Title: Acidic pH 6.4 versus pH 7.4 in hypoxic human SW1222 colorectal cancer cells (1 to 435 of 1307)

SW1222 human colorectal cancer cells were kept under hypoxia in medium at either pH 6.4 or pH 7.4. This asks how acidosis modifies the hypoxic state, in which HIF-1α is normally stabilised. The study proposes that acidotic hypoxia activates lysosomal degradation of HIF-1α.

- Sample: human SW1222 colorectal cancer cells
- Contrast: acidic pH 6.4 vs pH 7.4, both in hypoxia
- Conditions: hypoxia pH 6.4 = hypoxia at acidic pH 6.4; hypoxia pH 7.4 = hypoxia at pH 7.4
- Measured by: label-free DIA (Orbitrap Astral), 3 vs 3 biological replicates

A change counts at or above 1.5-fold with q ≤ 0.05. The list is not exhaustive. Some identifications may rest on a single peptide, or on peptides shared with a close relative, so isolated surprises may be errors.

Of 9036 proteins tested, 529 were higher and 778 lower in “hypoxia pH 6.4” than in “hypoxia pH 7.4”.

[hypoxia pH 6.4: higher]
{"gene": "FTL", "factor": "19x"}
{"gene": "PLAU", "factor": "13x"}
{"gene": "FTH1", "factor": "10x"}
{"gene": "MYZAP", "factor": "6.7x"}
{"gene": "CYP4F3", "factor": "6.6x"}
{"gene": "LAMC2", "factor": "6.2x"}
{"gene": "TACSTD2", "factor": "6x"}
{"gene": "ST3GAL4", "factor": "6x"}
{"gene": "CLIC3", "factor": "5.5x"}
{"gene": "INSIG1", "factor": "5.2x"}
{"gene": "MAPK8IP3", "factor": "5.2x"}
{"gene": "DHRS9", "factor": "5x"}
{"gene": "L1CAM", "factor": "5x"}
{"gene": "MPZL3", "factor": "4.9x"}
{"gene": "MGLL", "factor": "4.8x"}
{"gene": "ALPP/ALPG", "factor": "4.7x"}
{"gene": "HLA-B", "factor": "4.6x"}
{"gene": "BHLHA15", "factor": "4.6x"}
{"gene": "SDCBP2", "factor": "4.5x"}
{"gene": "PCK1", "factor": "4.4x"}
{"gene": "MAPK6", "factor": "4.4x"}
{"gene": "CEACAM5", "factor": "4.1x"}
{"gene": "PHLDA2", "factor": "4.1x"}
{"gene": "PADI1", "factor": "4.1x"}
{"gene": "SCEL", "factor": "4.1x"}
{"gene": "AKR1C2", "factor": "4.1x"}
{"gene": "UNC5B", "factor": "4.1x"}
{"gene": "LAMB3", "factor": "4.1x"}
{"gene": "FAM114A1", "factor": "4.1x"}
{"gene": "KCNK5", "factor": "4x"}
{"gene": "KLK6", "factor": "3.9x"}
{"gene": "TINAGL1", "factor": "3.8x"}
{"gene": "SERPINA10", "factor": "3.8x"}
{"gene": "CDKN1B", "factor": "3.8x"}
{"gene": "SEMA7A", "factor": "3.7x"}
{"gene": "GPRC5A", "factor": "3.7x"}
{"gene": "POFUT2", "factor": "3.6x"}
{"gene": "CYP4F11", "factor": "3.6x"}
{"gene": "IRF9", "factor": "3.6x"}
{"gene": "VEGFA", "factor": "3.6x"}
{"gene": "APOL6", "factor": "3.6x"}
{"gene": "COQ10B", "factor": "3.5x"}
{"gene": "WIPI1", "factor": "3.5x"}
{"gene": "ANGPTL4", "factor": "3.5x"}
{"gene": "F3", "factor": "3.5x"}
{"gene": "CPEB2", "factor": "3.4x"}
{"gene": "CREB3", "factor": "3.4x"}
{"gene": "LDLR", "factor": "3.4x"}
{"gene": "CEACAM1", "factor": "3.3x"}
{"gene": "AKR1B10", "factor": "3.3x"}
{"gene": "MAFK", "factor": "3.3x"}
{"gene": "SEC24D", "factor": "3.3x"}
{"gene": "UGCG", "factor": "3.3x"}
{"gene": "ENO2", "factor": "3.3x"}
{"gene": "PCDH1", "factor": "3.3x"}
{"gene": "CLIC5", "factor": "3.2x"}
{"gene": "PIM1", "factor": "3.2x"}
{"gene": "EFNB1", "factor": "3.2x"}
{"gene": "ABHD2", "factor": "3.2x"}
{"gene": "RAB11FIP4", "factor": "3.1x"}
{"gene": "IGSF3", "factor": "3.1x"}
{"gene": "PRSS8", "factor": "3.1x"}
{"gene": "INSIG2", "factor": "3.1x"}
{"gene": "KYAT1", "factor": "3x"}
{"gene": "MAB21L4", "factor": "3x"}
{"gene": "TRIM16", "factor": "3x"}
{"gene": "TSKU", "factor": "3x"}
{"gene": "HLA-F", "factor": "3x"}
{"gene": "ABHD3", "factor": "2.9x"}
{"gene": "CYP3A5", "factor": "2.9x"}
{"gene": "CAV1", "factor": "2.9x"}
{"gene": "RBP1", "factor": "2.9x"}
{"gene": "ALDH3A1", "factor": "2.9x"}
{"gene": "SP6", "factor": "2.9x"}
{"gene": "PHLDA3", "factor": "2.9x"}
{"gene": "NECTIN4", "factor": "2.9x"}
{"gene": "CALB2", "factor": "2.8x"}
{"gene": "SERPINE2", "factor": "2.8x"}
{"gene": "GOLGA8A/GOLGA8B", "factor": "2.8x"}
{"gene": "TNFRSF10B", "factor": "2.8x"}
{"gene": "MAFG", "factor": "2.8x"}
{"gene": "GDF15", "factor": "2.8x"}
{"gene": "NTN4", "factor": "2.8x"}
{"gene": "FAM107B", "factor": "2.8x"}
{"gene": "SUCO", "factor": "2.8x"}
{"gene": "LARP6", "factor": "2.8x"}
{"gene": "PADI3", "factor": "2.7x"}
{"gene": "SNCG", "factor": "2.7x"}
{"gene": "TMCC3", "factor": "2.7x"}
{"gene": "CCN1", "factor": "2.7x"}
{"gene": "KLK10", "factor": "2.7x"}
{"gene": "TNFSF9", "factor": "2.7x"}
{"gene": "IL1RN", "factor": "2.7x"}
{"gene": "CRABP2", "factor": "2.6x"}
{"gene": "PELI1", "factor": "2.6x"}
{"gene": "CPEB4", "factor": "2.6x"}
{"gene": "TNS1", "factor": "2.6x"}
{"gene": "ALDH3B1", "factor": "2.6x"}
{"gene": "NIPAL3", "factor": "2.6x"}
{"gene": "CTSK", "factor": "2.6x"}
{"gene": "GPAT3", "factor": "2.6x"}
{"gene": "JOSD1", "factor": "2.6x"}
{"gene": "RNF10", "factor": "2.6x"}
{"gene": "OAF", "factor": "2.5x"}
{"gene": "FGFBP1", "factor": "2.5x"}
{"gene": "TNFRSF21", "factor": "2.5x"}
{"gene": "MAP1LC3B2/MAP1LC3B", "factor": "2.5x"}
{"gene": "CAVIN1", "factor": "2.5x"}
{"gene": "PJA1", "factor": "2.5x"}
{"gene": "SAT2", "factor": "2.5x"}
{"gene": "KIAA0232", "factor": "2.5x"}
{"gene": "PTPRF", "factor": "2.5x"}
{"gene": "SAMD8", "factor": "2.5x"}
{"gene": "TOMM7", "factor": "2.5x"}
{"gene": "CYP2S1", "factor": "2.5x"}
{"gene": "ARL5B", "factor": "2.4x"}
{"gene": "EPHA2", "factor": "2.4x"}
{"gene": "CRYBG2", "factor": "2.4x"}
{"gene": "FAM83E", "factor": "2.4x"}
{"gene": "MMP14", "factor": "2.4x"}
{"gene": "FERMT2", "factor": "2.4x"}
{"gene": "PADI2", "factor": "2.4x"}
{"gene": "AKR1C3", "factor": "2.4x"}
{"gene": "CAPN5", "factor": "2.4x"}
{"gene": "PPL", "factor": "2.4x"}
{"gene": "S100P", "factor": "2.4x"}
{"gene": "STARD4", "factor": "2.4x"}
{"gene": "P2RX4", "factor": "2.4x"}
{"gene": "ITPKC", "factor": "2.3x"}
{"gene": "MATN2", "factor": "2.3x"}
{"gene": "MEF2D", "factor": "2.3x"}
{"gene": "DPYS", "factor": "2.3x"}
{"gene": "PTGS1", "factor": "2.3x"}
{"gene": "ABHD4", "factor": "2.3x"}
{"gene": "ISG20", "factor": "2.3x"}
{"gene": "GAN", "factor": "2.3x"}
{"gene": "TNFAIP3", "factor": "2.3x"}
{"gene": "EPS8L1", "factor": "2.3x"}
{"gene": "HDAC5", "factor": "2.3x"}
{"gene": "SEMA3F", "factor": "2.3x"}
{"gene": "ZFP36L1", "factor": "2.3x"}
{"gene": "BCL2L1", "factor": "2.3x"}
{"gene": "ATG101", "factor": "2.3x"}
{"gene": "COL6A1", "factor": "2.3x"}
{"gene": "MOSPD1", "factor": "2.3x"}
{"gene": "WSB2", "factor": "2.3x"}
{"gene": "RIOK3", "factor": "2.3x"}
{"gene": "CREB3L2", "factor": "2.3x"}
{"gene": "TGM2", "factor": "2.3x"}
{"gene": "TXNIP", "factor": "2.3x"}
{"gene": "OASL", "factor": "2.3x"}
{"gene": "MTMR11", "factor": "2.3x"}
{"gene": "ARHGAP29", "factor": "2.3x"}
{"gene": "MAT1A", "factor": "2.3x"}
{"gene": "FHL1", "factor": "2.3x"}
{"gene": "HMGCR", "factor": "2.3x"}
{"gene": "HECA", "factor": "2.3x"}
{"gene": "B4GALT5", "factor": "2.2x"}
{"gene": "RAPGEFL1", "factor": "2.2x"}
{"gene": "MSLN", "factor": "2.2x"}
{"gene": "PARD6B", "factor": "2.2x"}
{"gene": "MAPRE3", "factor": "2.2x"}
{"gene": "TUBB1", "factor": "2.2x"}
{"gene": "TTC9", "factor": "2.2x"}
{"gene": "ZNF185", "factor": "2.2x"}
{"gene": "RAB6B", "factor": "2.2x"}
{"gene": "RALB", "factor": "2.2x"}
{"gene": "NGEF", "factor": "2.2x"}
{"gene": "N4BP3", "factor": "2.2x"}
{"gene": "RIT1", "factor": "2.2x"}
{"gene": "TXNRD1", "factor": "2.2x"}
{"gene": "SQLE", "factor": "2.2x"}
{"gene": "FAP", "factor": "2.2x"}
{"gene": "KDELR3", "factor": "2.2x"}
{"gene": "TPM2", "factor": "2.2x"}
{"gene": "ADCY6", "factor": "2.2x"}
{"gene": "IFNGR1", "factor": "2.2x"}
{"gene": "TMPRSS2", "factor": "2.2x"}
{"gene": "CLSTN1", "factor": "2.2x"}
{"gene": "B4GALT1", "factor": "2.2x"}
{"gene": "PLSCR3", "factor": "2.2x"}
{"gene": "IL1R2", "factor": "2.2x"}
{"gene": "OGN", "factor": "2.2x"}
{"gene": "TSC22D2", "factor": "2.2x"}
{"gene": "PNPLA2", "factor": "2.1x"}
{"gene": "SEC14L2", "factor": "2.1x"}
{"gene": "MFSD6", "factor": "2.1x"}
{"gene": "EFNB2", "factor": "2.1x"}
{"gene": "GRB7", "factor": "2.1x"}
{"gene": "PTS", "factor": "2.1x"}
{"gene": "DHPS", "factor": "2.1x"}
{"gene": "RASSF3", "factor": "2.1x"}
{"gene": "SPIN4", "factor": "2.1x"}
{"gene": "RUSF1", "factor": "2.1x"}
{"gene": "RBL2", "factor": "2.1x"}
{"gene": "TMC4", "factor": "2.1x"}
{"gene": "CDCP1", "factor": "2.1x"}
{"gene": "HLA-E", "factor": "2.1x"}
{"gene": "AJUBA", "factor": "2.1x"}
{"gene": "ERO1A", "factor": "2.1x"}
{"gene": "SMIM24", "factor": "2.1x"}
{"gene": "SEMA5A", "factor": "2.1x"}
{"gene": "TMEM45B", "factor": "2.1x"}
{"gene": "TULP3", "factor": "2.1x"}
{"gene": "OSBPL2", "factor": "2.1x"}
{"gene": "MXD1", "factor": "2.1x"}
{"gene": "NFAT5", "factor": "2.1x"}
{"gene": "S100A16", "factor": "2.1x"}
{"gene": "ERVMER34-1", "factor": "2.1x"}
{"gene": "PRAG1", "factor": "2x"}

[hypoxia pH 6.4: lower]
{"gene_name": "PTPRO", "factor": "15x"}
{"gene_name": "FAR2", "factor": "11x"}
{"gene_name": "SLC7A8", "factor": "10x"}
{"gene_name": "CDCA7", "factor": "9.8x"}
{"gene_name": "DUSP22", "factor": "7.9x"}
{"gene_name": "NFXL1", "factor": "6.9x"}
{"gene_name": "EGFL7", "factor": "6.8x"}
{"gene_name": "PROSER3", "factor": "6.4x"}
{"gene_name": "SKP2", "factor": "6.3x"}
{"gene_name": "HELLS", "factor": "5.9x"}
{"gene_name": "ZNF428", "factor": "5.5x"}
{"gene_name": "LRR1", "factor": "5.3x"}
{"gene_name": "DNA2", "factor": "5.1x"}
{"gene_name": "C1RL", "factor": "4.9x"}
{"gene_name": "HUNK", "factor": "4.8x"}
{"gene_name": "CD320", "factor": "4.8x"}
{"gene_name": "GMNN", "factor": "4.8x"}
{"gene_name": "UBE2T", "factor": "4.8x"}
{"gene_name": "EFNA4", "factor": "4.7x"}
{"gene_name": "HOXB7", "factor": "4.7x"}
{"gene_name": "KIT", "factor": "4.6x"}
{"gene_name": "RAD51AP1", "factor": "4.6x"}
{"gene_name": "SLC25A39", "factor": "4.6x"}
{"gene_name": "SLC4A2", "factor": "4.5x"}
{"gene_name": "RBM3", "factor": "4.5x"}
{"gene_name": "TNS4", "factor": "4.5x"}
{"gene_name": "RAD54L", "factor": "4.4x"}
{"gene_name": "EXO1", "factor": "4.2x"}
{"gene_name": "TK1", "factor": "4.2x"}
{"gene_name": "PRKAR1B", "factor": "4.2x"}
{"gene_name": "FOXM1", "factor": "4.1x"}
{"gene_name": "IPO8", "factor": "4x"}
{"gene_name": "SLC39A2", "factor": "4x"}
{"gene_name": "TNFRSF19", "factor": "4x"}
{"gene_name": "CUEDC2", "factor": "4x"}
{"gene_name": "MIS18A", "factor": "4x"}
{"gene_name": "TSTD2", "factor": "3.9x"}
{"gene_name": "STIL", "factor": "3.8x"}
{"gene_name": "KIF18B", "factor": "3.8x"}
{"gene_name": "SPDL1", "factor": "3.7x"}
{"gene_name": "CENPF", "factor": "3.7x"}
{"gene_name": "CHEK1", "factor": "3.7x"}
{"gene_name": "AEBP2", "factor": "3.7x"}
{"gene_name": "SKA3", "factor": "3.7x"}
{"gene_name": "ANTKMT", "factor": "3.7x"}
{"gene_name": "OIP5", "factor": "3.7x"}
{"gene_name": "ID1", "factor": "3.7x"}
{"gene_name": "WDR76", "factor": "3.6x"}
{"gene_name": "ACTB", "factor": "3.6x"}
{"gene_name": "CASP8AP2", "factor": "3.6x"}
{"gene_name": "SAPCD2", "factor": "3.5x"}
{"gene_name": "MECOM", "factor": "3.5x"}
{"gene_name": "B3GNT3", "factor": "3.5x"}
{"gene_name": "COA5", "factor": "3.4x"}
{"gene_name": "MYB", "factor": "3.4x"}
{"gene_name": "CDKN3", "factor": "3.4x"}
{"gene_name": "PCMTD2", "factor": "3.4x"}
{"gene_name": "MIS18BP1", "factor": "3.3x"}
{"gene_name": "FAR1", "factor": "3.3x"}
{"gene_name": "NOPCHAP1", "factor": "3.3x"}
{"gene_name": "PROX1", "factor": "3.3x"}
{"gene_name": "SLC38A5", "factor": "3.3x"}
{"gene_name": "CDCA3", "factor": "3.3x"}
{"gene_name": "CDK4", "factor": "3.2x"}
{"gene_name": "FAAH2", "factor": "3.2x"}
{"gene_name": "DHFR", "factor": "3.2x"}
{"gene_name": "CASP2", "factor": "3.2x"}
{"gene_name": "SDHAF3", "factor": "3.2x"}
{"gene_name": "SLC6A6", "factor": "3.2x"}
{"gene_name": "LIAT1", "factor": "3.1x"}
{"gene_name": "ARHGAP11A", "factor": "3.1x"}
{"gene_name": "CKAP2L", "factor": "3.1x"}
{"gene_name": "DIAPH3", "factor": "3.1x"}
{"gene_name": "SRR", "factor": "3.1x"}
{"gene_name": "DYNC2I2", "factor": "3.1x"}
{"gene_name": "ZNF48", "factor": "3.1x"}
{"gene_name": "ZNF649", "factor": "3.1x"}
{"gene_name": "BRIP1", "factor": "3x"}
{"gene_name": "MELK", "factor": "3x"}
{"gene_name": "PDE9A", "factor": "3x"}
{"gene_name": "CDC7", "factor": "3x"}
{"gene_name": "SKA2", "factor": "3x"}
{"gene_name": "SLBP", "factor": "3x"}
{"gene_name": "ZWINT", "factor": "3x"}
{"gene_name": "DTL", "factor": "3x"}
{"gene_name": "ARHGEF39", "factor": "3x"}
{"gene_name": "ZRANB3", "factor": "3x"}
{"gene_name": "RNF4", "factor": "3x"}
{"gene_name": "OTX1", "factor": "3x"}
{"gene_name": "ARID5B", "factor": "3x"}
{"gene_name": "HMMR", "factor": "3x"}
{"gene_name": "ARHGEF26", "factor": "2.9x"}
{"gene_name": "ZNF696", "factor": "2.9x"}
{"gene_name": "UBE2S", "factor": "2.9x"}
{"gene_name": "DCDC2", "factor": "2.9x"}
{"gene_name": "RMI2", "factor": "2.9x"}
{"gene_name": "TCAF1", "factor": "2.9x"}
{"gene_name": "RAD51", "factor": "2.9x"}
{"gene_name": "BRAT1", "factor": "2.9x"}
{"gene_name": "RRM2", "factor": "2.8x"}
{"gene_name": "TRABD2A", "factor": "2.8x"}
{"gene_name": "KIF22", "factor": "2.8x"}
{"gene_name": "PIMREG", "factor": "2.8x"}
{"gene_name": "DEAF1", "factor": "2.8x"}
{"gene_name": "FAM111B", "factor": "2.8x"}
{"gene_name": "CEP78", "factor": "2.8x"}
{"gene_name": "RNF216", "factor": "2.8x"}
{"gene_name": "NUFIP1", "factor": "2.8x"}
{"gene_name": "TGFBR2", "factor": "2.8x"}
{"gene_name": "BRCA1", "factor": "2.8x"}
{"gene_name": "GTSE1", "factor": "2.8x"}
{"gene_name": "MID1IP1", "factor": "2.8x"}
{"gene_name": "FADS1", "factor": "2.8x"}
{"gene_name": "ATAD5", "factor": "2.7x"}
{"gene_name": "SGO1", "factor": "2.7x"}
{"gene_name": "MGMT", "factor": "2.7x"}
{"gene_name": "TYMS", "factor": "2.7x"}
{"gene_name": "KPNA7", "factor": "2.7x"}
{"gene_name": "FBXO9", "factor": "2.7x"}
{"gene_name": "ZBED3", "factor": "2.7x"}
{"gene_name": "FBXL17", "factor": "2.7x"}
{"gene_name": "GLRX2", "factor": "2.7x"}
{"gene_name": "TERF1", "factor": "2.7x"}
{"gene_name": "ZNF503", "factor": "2.7x"}
{"gene_name": "TIMELESS", "factor": "2.7x"}
{"gene_name": "CSPP1", "factor": "2.7x"}
{"gene_name": "RFX7", "factor": "2.7x"}
{"gene_name": "TACC3", "factor": "2.7x"}
{"gene_name": "CKS1B", "factor": "2.7x"}
{"gene_name": "PDCD2", "factor": "2.7x"}
{"gene_name": "BUB1", "factor": "2.7x"}
{"gene_name": "SLC38A1", "factor": "2.7x"}
{"gene_name": "CKAP2", "factor": "2.7x"}
{"gene_name": "ICAM2", "factor": "2.7x"}
{"gene_name": "FAT1", "factor": "2.7x"}
{"gene_name": "CDC25C", "factor": "2.7x"}
{"gene_name": "RAD54B", "factor": "2.6x"}
{"gene_name": "FEM1B", "factor": "2.6x"}
{"gene_name": "FOXRED2", "factor": "2.6x"}
{"gene_name": "MMADHC", "factor": "2.6x"}
{"gene_name": "TMEM250", "factor": "2.6x"}
{"gene_name": "MTR", "factor": "2.6x"}
{"gene_name": "IFT122", "factor": "2.6x"}
{"gene_name": "SIVA1", "factor": "2.6x"}
{"gene_name": "DCAF4", "factor": "2.6x"}
{"gene_name": "CRIPT", "factor": "2.6x"}
{"gene_name": "EPM2AIP1", "factor": "2.6x"}
{"gene_name": "CCDC85B", "factor": "2.6x"}
{"gene_name": "CDCA2", "factor": "2.6x"}
{"gene_name": "MCM10", "factor": "2.6x"}
{"gene_name": "KPNA2", "factor": "2.6x"}
{"gene_name": "FZD6", "factor": "2.6x"}
{"gene_name": "AGGF1", "factor": "2.6x"}
{"gene_name": "KIF15", "factor": "2.6x"}
{"gene_name": "MAGED1", "factor": "2.5x"}
{"gene_name": "TMEM237", "factor": "2.5x"}
{"gene_name": "DDX12P", "factor": "2.5x"}
{"gene_name": "BIRC5", "factor": "2.5x"}
{"gene_name": "TSPAN9", "factor": "2.5x"}
{"gene_name": "CLN3", "factor": "2.5x"}
{"gene_name": "FIGNL1", "factor": "2.5x"}
{"gene_name": "BRCA2", "factor": "2.5x"}
{"gene_name": "TEX30", "factor": "2.5x"}
{"gene_name": "CELSR3", "factor": "2.5x"}
{"gene_name": "ZNF770", "factor": "2.5x"}
{"gene_name": "WDR54", "factor": "2.5x"}
{"gene_name": "TTC12", "factor": "2.5x"}
{"gene_name": "L1TD1", "factor": "2.5x"}
{"gene_name": "RAD18", "factor": "2.5x"}
{"gene_name": "CHAF1A", "factor": "2.5x"}
{"gene_name": "ASCL2", "factor": "2.5x"}
{"gene_name": "ATOX1", "factor": "2.5x"}
{"gene_name": "FANCA", "factor": "2.5x"}
{"gene_name": "RBL1", "factor": "2.5x"}
{"gene_name": "DDX11", "factor": "2.5x"}
{"gene_name": "CCNA2", "factor": "2.4x"}
{"gene_name": "PPM1D", "factor": "2.4x"}
{"gene_name": "BORA", "factor": "2.4x"}
{"gene_name": "COL5A2", "factor": "2.4x"}
{"gene_name": "SASS6", "factor": "2.4x"}
{"gene_name": "KIAA0753", "factor": "2.4x"}
{"gene_name": "PDK1", "factor": "2.4x"}
{"gene_name": "ARHGEF19", "factor": "2.4x"}
{"gene_name": "SINHCAF", "factor": "2.4x"}
{"gene_name": "PHLPP1", "factor": "2.4x"}
{"gene_name": "CEP131", "factor": "2.4x"}
{"gene_name": "INO80B", "factor": "2.4x"}
{"gene_name": "L3MBTL3", "factor": "2.4x"}
{"gene_name": "MYC", "factor": "2.4x"}
{"gene_name": "KNL1", "factor": "2.4x"}
{"gene_name": "ESPL1", "factor": "2.4x"}
{"gene_name": "ADGRL1", "factor": "2.4x"}
{"gene_name": "CYB5D2", "factor": "2.4x"}
{"gene_name": "IFT22", "factor": "2.4x"}
{"gene_name": "SPC25", "factor": "2.4x"}
{"gene_name": "TPX2", "factor": "2.4x"}
{"gene_name": "UHRF1", "factor": "2.4x"}
{"gene_name": "TFAP4", "factor": "2.4x"}
{"gene_name": "NPAT", "factor": "2.4x"}
{"gene_name": "KIF20A", "factor": "2.4x"}
{"gene_name": "FBXL6", "factor": "2.4x"}
{"gene_name": "MMACHC", "factor": "2.4x"}
{"gene_name": "CDC20", "factor": "2.4x"}
{"gene_name": "SSX2IP", "factor": "2.4x"}
{"gene_name": "SCNN1A", "factor": "2.4x"}
{"gene_name": "CENPE", "factor": "2.3x"}
{"gene_name": "SLC1A3", "factor": "2.3x"}
{"gene_name": "FAM83D", "factor": "2.3x"}
{"gene_name": "GABPB2", "factor": "2.3x"}
{"gene_name": "NRXN3", "factor": "2.3x"}

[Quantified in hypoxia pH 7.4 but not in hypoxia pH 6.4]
{"gene": "JMJD8", "replicates_detected": "3/3"}
{"gene": "PRRX1", "replicates_detected": "3/3"}
{"gene": "CLUAP1", "replicates_detected": "3/3"}
{"gene": "LTBP1", "replicates_detected": "3/3"}
{"gene": "CDCA7L", "replicates_detected": "3/3"}
{"gene": "YAE1", "replicates_detected": "3/3"}
{"gene": "TMEM39B", "replicates_detected": "3/3"}
{"gene": "CYREN", "replicates_detected": "3/3"}
{"gene": "LEF1", "replicates_detected": "3/3"}
{"gene": "RNF138", "replicates_detected": "3/3"}
{"gene": "ZNF319", "replicates_detected": "3/3"}
{"gene": "IRS1", "replicates_detected": "3/3"}
{"gene": "ZBTB25", "replicates_detected": "3/3"}
{"gene": "ANKRD39", "replicates_detected": "3/3"}
{"gene": "ZNF480", "replicates_detected": "3/3"}

Ferritin light and heavy chains are among the largest increases, along with urokinase (PLAU), laminin γ2 and TACSTD2. The decreases are rich in DNA replication and cell-cycle proteins, such as CDCA7, SKP2, HELLS, geminin, DNA2, EXO1, RAD51AP1 and thymidine kinase 1. Since normoxic cells at pH 6.4 show little of this pattern, these differences reflect the combination of low oxygen and low pH.